Pseudomonas aeruginosa Bacterial virulence domain-containing protein (PA0919) [Q9I538]

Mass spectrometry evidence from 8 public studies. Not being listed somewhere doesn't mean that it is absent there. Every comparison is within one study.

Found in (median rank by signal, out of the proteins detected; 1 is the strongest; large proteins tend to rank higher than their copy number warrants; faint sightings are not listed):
* cultured cells (Pseudomonas aeruginosa with Pseudomonas phage WCHPA-P1); #740 of 3400 (1 study)
* intracellular in epithelial cells (Pseudomonas aeruginosa with Homo sapiens); #2000 of 4200 (1 study)
* cultured cells; #1800 of 3500 (6 studies, 1000 to 2200)
* cultured cells (Pseudomonas aeruginosa with Pseudomonas phage phiKZ); #1800 of 3000 (2 studies, 1800 to 1900)

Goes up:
* carbenicillin (4 h) vs untreated 4 h control — Pseudomonas aeruginosa clinical isolate LESB58 grown in cation-adjusted Mueller-Hinton broth — 4-fold (n=4)